# Homo sapiens LRRC19 Leucine-rich repeat-containing protein 19

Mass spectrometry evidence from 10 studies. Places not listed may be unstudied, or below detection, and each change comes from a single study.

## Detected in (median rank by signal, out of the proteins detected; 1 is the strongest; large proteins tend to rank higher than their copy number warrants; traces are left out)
• urine [no. 590 of 1500 (7 studies, 440 to 1000)]
• jejunal enterocytes [no. 2600 of 6200 (1 study)]
• jejunal mucosa [no. 2900 of 6400 (1 study)]
• intestinal organoid monolayers (Homo sapiens with microbial community) [no. 4100 of 6300 (1 study)]

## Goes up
• basal-out suspension culture vs Matrigel culture, both in differentiation medium for 6 days, in human jejunal enteroids derived from adult stem cells: quantified only in Basal-out enteroids (n=4)
• apical-out suspension culture vs Matrigel culture, both in differentiation medium for 6 days, in human jejunal enteroids derived from adult stem cells: quantified only in Apical-out enteroids (n=4)

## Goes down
• term vs second trimester gestation, in extracellular vesicles isolated from human amniotic fluid: quantified only in Second trimester (n=6)